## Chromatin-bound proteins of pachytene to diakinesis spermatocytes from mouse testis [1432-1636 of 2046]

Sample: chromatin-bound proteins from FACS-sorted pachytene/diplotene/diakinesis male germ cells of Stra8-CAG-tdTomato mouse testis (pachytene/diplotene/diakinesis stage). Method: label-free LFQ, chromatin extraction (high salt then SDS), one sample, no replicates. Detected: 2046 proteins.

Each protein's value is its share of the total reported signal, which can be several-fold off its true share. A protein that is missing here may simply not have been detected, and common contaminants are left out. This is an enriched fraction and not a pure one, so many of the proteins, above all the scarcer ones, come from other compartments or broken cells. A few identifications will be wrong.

| gene | name | abundance (ppm) |
| --- | --- | --- |
| Prcc | Papillary Renal Cell carcinoma (Translocation-associated) | 33 |
| Rdx | Radixin | 33 |
| Ppil2 | RING-type E3 ubiquitin-protein ligase PPIL2 | 33 |
| Xrcc5 | X-ray repair cross-complementing protein 5 | 33 |
| Cnot3 | CCR4-NOT transcription complex subunit 3 | 33 |
| Dis3 | Exosome complex exonuclease RRP44 | 33 |
| Polr1c | DNA-directed RNA polymerases I and III subunit RPAC1 | 33 |
| Shcbp1l | Testicular spindle-associated protein SHCBP1L | 32 |
| Sugp1 | SURP and G-patch domain-containing protein 1 | 32 |
| Mdm1 | Nuclear protein MDM1 | 32 |
| Psmb3 | Proteasome subunit beta type-3 | 32 |
| Rsrc1 | Serine/Arginine-related protein 53 | 32 |
| Hbs1l | HBS1-like protein | 32 |
| Zcchc8 | Zinc finger CCHC domain-containing protein 8 | 32 |
| Kdm3a | Lysine-specific demethylase 3A | 32 |
| Dnmt1 | DNA (cytosine-5)-methyltransferase 1 | 32 |
| Terf2ip | Telomeric repeat-binding factor 2-interacting protein 1 | 32 |
| Smarca2 | SWI/SNF-related matrix-associated actin-dependent regulator of chromatin subfamily A member 2 | 32 |
| Znf281 | Zinc finger protein 281 | 32 |
| Kif4 | Chromosome-associated kinesin KIF4 | 32 |
| Abca5 | Cholesterol transporter ABCA5 | 32 |
| Slf1 | SMC5-SMC6 complex localization factor protein 1 | 31 |
| Rfc2 | Replication factor C subunit 2 | 31 |
| Cenpl | Centromere protein L | 31 |
| Gtf3c1 | General transcription factor 3C polypeptide 1 | 31 |
| Parg | Poly(ADP-ribose) glycohydrolase | 31 |
| Gemin5 | Gem-associated protein 5 | 31 |
| Ints4 | Integrator complex subunit 4 | 31 |
| Krr1 | KRR1 small subunit processome component homolog | 31 |
| Terb1 | Telomere repeats-binding bouquet formation protein 1 | 31 |
| Rcor3 | REST corepressor 3 | 31 |
| Ctbp2 | C-terminal-binding protein 2 | 31 |
| Dip2b | Disco-interacting protein 2 homolog B | 31 |
| Kdm2a | Lysine-specific demethylase 2A | 31 |
| Eno4 | Enolase 4 | 31 |
| Caprin2 | Caprin-2 | 31 |
| Larp1b | La ribonucleoprotein 1B | 31 |
| Rars2 | Probable arginine--tRNA ligase, mitochondrial | 31 |
| Chd1l | Chromodomain-helicase-DNA-binding protein 1-like | 31 |
| Tekt1 | Tektin-1 | 31 |
| Ptbp3 | Polypyrimidine tract-binding protein 3 | 30 |
| Gmcl1 | Germ cell-less protein-like 1 | 30 |
| Chaf1a | Chromatin assembly factor 1 subunit A | 30 |
| Tuba1a/Tuba1c/Tuba1b/… | Tubulin alpha-1A chain | 30 |
| Cpeb2 | Cytoplasmic polyadenylation element-binding protein 2 | 30 |
| Lrrc47 | Leucine-rich repeat-containing protein 47 | 30 |
| Slu7 | Pre-mRNA-splicing factor SLU7 | 30 |
| Cep120 | Centrosomal protein of 120 kDa | 30 |
| Gigyf2 | GRB10-interacting GYF protein 2 | 30 |
| Chid1 | Chitinase domain-containing protein 1 | 30 |
| Polr1e | DNA-directed RNA polymerase I subunit RPA49 | 30 |
| Utp4 | U3 small nucleolar RNA-associated protein 4 homolog | 30 |
| Psmd14 | 26S proteasome non-ATPase regulatory subunit 14 | 30 |
| Utp3 | Something about silencing protein 10 | 30 |
| Dhx29 | ATP-dependent RNA helicase DHX29 | 30 |
| Psmd7 | 26S proteasome non-ATPase regulatory subunit 7 | 30 |
| Atf7ip2 | Activating transcription factor 7-interacting protein 2 | 30 |
| Pde8a | High affinity cAMP-specific and IBMX-insensitive 3',5'-cyclic phosphodiesterase 8A | 30 |
| Rere | Arginine-glutamic acid dipeptide repeats protein | 30 |
| Rpp30 | Ribonuclease P protein subunit p30 | 30 |
| Liat1 | Protein LIAT1 | 29 |
| Stn1 | CST complex subunit STN1 | 29 |
| Larp4 | La-related protein 4 | 29 |
| Efr3a | Protein EFR3 homolog A | 29 |
| Ints10 | Integrator complex subunit 10 | 29 |
| Utp6 | U3 small nucleolar RNA-associated protein 6 homolog | 29 |
| Gnb1 | Guanine nucleotide-binding protein G(I)/G(S)/G(T) subunit beta-1 | 29 |
| Pum3 | Pumilio homolog 3 | 29 |
| Cep295 | Centrosomal protein of 295 kDa | 29 |
| Topors | E3 ubiquitin-protein ligase Topors | 28 |
| Ash2l | Set1/Ash2 histone methyltransferase complex subunit ASH2 | 28 |
| Ift88 | Intraflagellar transport protein 88 homolog | 28 |
| Rbm45 | RNA-binding protein 45 | 28 |
| Leng8 | Leukocyte receptor cluster member 8 homolog | 28 |
| Dnajb13 | DnaJ homolog subfamily B member 13 | 28 |
| Wdr12 | Ribosome biogenesis protein WDR12 | 28 |
| Ddx52 | Probable ATP-dependent RNA helicase DDX52 | 28 |
| Nip7 | 60S ribosome subunit biogenesis protein NIP7 homolog | 28 |
| Tlk2 | Serine/threonine-protein kinase tousled-like 2 | 28 |
| Ngdn | Neuroguidin | 28 |
| Jmjd1c | Probable JmjC domain-containing histone demethylation protein 2C | 28 |
| Psma2 | Proteasome subunit alpha type-2 | 28 |
| Nusap1 | Nucleolar and spindle-associated protein 1 | 28 |
| Ddx10 | Probable ATP-dependent RNA helicase DDX10 | 28 |
| Ndc80 | Kinetochore protein NDC80 homolog | 28 |
| Ints8 | Integrator complex subunit 8 | 28 |
| Tbl1xr1 | F-box-like/WD repeat-containing protein TBL1XR1 | 28 |
| Mtdh | Protein LYRIC | 28 |
| Polr1g | DNA-directed RNA polymerase I subunit RPA34 | 27 |
| Efcab6 | EF-hand calcium-binding domain-containing protein 6 | 27 |
| Mcm3ap | Germinal-center associated nuclear protein | 27 |
| Ints14 | Integrator complex subunit 14 | 27 |
| Lemd2 | LEM domain-containing protein 2 | 27 |
| Taok1 | Serine/threonine-protein kinase TAO1 | 27 |
| Zc3hc1 | Zinc finger C3HC-type protein 1 | 27 |
| Rsph9 | Radial spoke head protein 9 homolog | 27 |
| Toe1 | Target of EGR1 protein 1 | 27 |
| Cebpz | CCAAT/enhancer-binding protein zeta | 27 |
| Cfap65 | Cilia- and flagella-associated protein 65 | 27 |
| Mbtd1 | MBT domain-containing protein 1 | 27 |
| Tmem214 | Transmembrane protein 214 | 27 |
| Sbno1 | Protein strawberry notch homolog 1 | 27 |
| Casc3 | Protein CASC3 | 27 |
| Scfd1 | Sec1 family domain-containing protein 1 | 27 |
| Ddx47 | Probable ATP-dependent RNA helicase DDX47 | 27 |
| Lmnb2 | Lamin-B2 | 27 |
| Rbm19 | Probable RNA-binding protein 19 | 27 |
| Ndufs2 | NADH dehydrogenase [ubiquinone] iron-sulfur protein 2, mitochondrial | 27 |
| Bsg | Basigin | 27 |
| Cul4b | Cullin-4B | 26 |
| Map1s | Microtubule-associated protein 1S | 26 |
| Tinf2 | TERF1-interacting nuclear factor 2 | 26 |
| Tut4 | Terminal uridylyltransferase 4 | 26 |
| Elp1 | Elongator complex protein 1 | 26 |
| Dhx16 | Pre-mRNA-splicing factor ATP-dependent RNA helicase DHX16 | 26 |
| Nosip | Nitric oxide synthase-interacting protein | 26 |
| Rbx1 | E3 ubiquitin-protein ligase RBX1 | 26 |
| Kash5 | Protein KASH5 | 26 |
| Rsrc2 | Arginine/serine-rich coiled-coil protein 2 | 26 |
| Zcrb1 | Zinc finger CCHC-type and RNA-binding motif-containing protein 1 | 26 |
| Cope | Coatomer subunit epsilon | 26 |
| Wdr74 | WD repeat-containing protein 74 | 26 |
| Sbf1 | Myotubularin-related protein 5 | 26 |
| Setd2 | Histone-lysine N-methyltransferase SETD2 | 26 |
| Ubac2 | Ubiquitin-associated domain-containing protein 2 | 26 |
| Snip1 | Smad nuclear-interacting protein 1 | 26 |
| Stag1 | Cohesin subunit SA-1 | 26 |
| Adrm1 | Proteasomal ubiquitin receptor ADRM1 | 26 |
| Psmc5 | 26S proteasome regulatory subunit 8 | 26 |
| Mycbpap | MYCBP-associated protein | 26 |
| Zmym4 | Zinc finger MYM-type protein 4 | 25 |
| Ankhd1 | Ankyrin repeat and KH domain containing 1 | 25 |
| Ints3 | Integrator complex subunit 3 | 25 |
| Slx4ip | Protein SLX4IP | 25 |
| Tnrc6c | Trinucleotide repeat-containing gene 6C protein | 25 |
| Smc2 | Structural maintenance of chromosomes protein 2 | 25 |
| Trim41 | E3 ubiquitin-protein ligase TRIM41 | 25 |
| Xlr3c/Xlr3b/Xlr3a | X-linked lymphocyte-regulated protein 3C | 25 |
| Rasal2 | RAS protein activator like 2 | 25 |
| Crocc | Rootletin | 25 |
| Med1 | Mediator of RNA polymerase II transcription subunit 1 | 25 |
| Rai14 | Ankycorbin | 25 |
| Yif1b | Protein YIF1B | 25 |
| Ak7 | Adenylate kinase 7 | 25 |
| Tmem38b | Trimeric intracellular cation channel type B | 25 |
| Stk35 | Serine/threonine-protein kinase 35 | 25 |
| Tia1 | Cytotoxic granule associated RNA binding protein TIA1 | 25 |
| Pds5a | Sister chromatid cohesion protein PDS5 homolog A | 24 |
| Rmi1 | RecQ-mediated genome instability protein 1 | 24 |
| Hdlbp | Vigilin | 24 |
| Ctnnd1 | Catenin delta-1 | 24 |
| Aimp1 | Aminoacyl tRNA synthase complex-interacting multifunctional protein 1 | 24 |
| Prpsap2 | Phosphoribosyl pyrophosphate synthase-associated protein 2 | 24 |
| B3galt6 | Beta-1,3-galactosyltransferase 6 | 24 |
| Wrap73 | WD repeat-containing protein WRAP73 | 24 |
| Ufd1 | Ubiquitin recognition factor in ER-associated degradation protein 1 | 24 |
| Vapb | Vesicle-associated membrane protein-associated protein B | 24 |
| Dlst | Dihydrolipoyllysine-residue succinyltransferase component of 2-oxoglutarate dehydrogenase complex, mitochondrial | 24 |
| Yme1l1 | ATP-dependent zinc metalloprotease YME1L1 | 24 |
| Cox5b | Cytochrome c oxidase subunit 5B, mitochondrial | 24 |
| Pot1 | Protection of telomeres protein 1 | 24 |
| Setd1a | Histone-lysine N-methyltransferase SETD1A | 24 |
| Nol11 | Nucleolar protein 11 | 24 |
| Brpf3 | Bromodomain and PHD finger-containing protein 3 | 24 |
| Zfp384 | Zinc finger protein 384 | 24 |
| Uimc1 | BRCA1-A complex subunit RAP80 | 24 |
| Mark2 | Serine/threonine-protein kinase MARK2 | 24 |
| Gykl1 | glycerol kinase | 23 |
| Lsm14a | Protein LSM14 homolog A | 23 |
| Maz | Myc-associated zinc finger protein | 23 |
| Dmxl2 | DmX-like protein 2 | 23 |
| Abcb6 | ATP-binding cassette sub-family B member 6 | 23 |
| Eif4h | Eukaryotic translation initiation factor 4H | 23 |
| Rbm7 | RNA-binding protein 7 | 23 |
| Uqcrq | Cytochrome b-c1 complex subunit 8 | 23 |
| Dctn2 | Dynactin subunit 2 | 23 |
| Nufip2 | FMR1-interacting protein NUFIP2 | 23 |
| Bop1 | Ribosome biogenesis protein BOP1 | 23 |
| Dnajc16 | DnaJ homolog subfamily C member 16 | 23 |
| Tacc1 | Transforming acidic coiled-coil-containing protein 1 | 23 |
| Zmynd10 | Zinc finger MYND domain-containing protein 10 | 23 |
| Ppm1d | Protein phosphatase 1D | 23 |
| Mdh2 | Malate dehydrogenase, mitochondrial | 23 |
| Enkd1 | Enkurin domain-containing protein 1 | 23 |
| Znf593 | Zinc finger protein 593 | 23 |
| Aco2 | Aconitate hydratase, mitochondrial | 23 |
| Dock6 | Dedicator of cytokinesis protein 6 | 23 |
| Wdr7 | WD repeat-containing protein 7 | 23 |
| Hydin | Hydrocephalus-inducing protein | 23 |
| Kdm4d | Lysine-specific demethylase 4D | 23 |
| Cggbp1 | CGG triplet repeat-binding protein 1 | 23 |
| Psmd11 | 26S proteasome non-ATPase regulatory subunit 11 | 22 |
| Nthl1 | Endonuclease III-like protein 1 | 22 |
| Nfs1 | Cysteine desulfurase | 22 |
| Cep290 | Centrosomal protein of 290 kDa | 22 |
| Rpap3 | RNA polymerase II-associated protein 3 | 22 |
| Ezh2 | Histone-lysine N-methyltransferase EZH2 | 22 |
| Cdca2 | Cell division cycle-associated protein 2 | 22 |
| Rars1 | Arginine--tRNA ligase, cytoplasmic | 22 |
| Rsph3a/Rsph3b | Radial spoke head protein 3 homolog A | 22 |
| Emsy | BRCA2-interacting transcriptional repressor EMSY | 22 |
| Lrrc34 | Leucine-rich repeat-containing protein 34 | 22 |
| Nfrkb | Nuclear factor related to kappa-B-binding protein | 22 |
| Slc39a6 | Zinc transporter ZIP6 | 22 |
| Ap3d1 | AP-3 complex subunit delta-1 | 22 |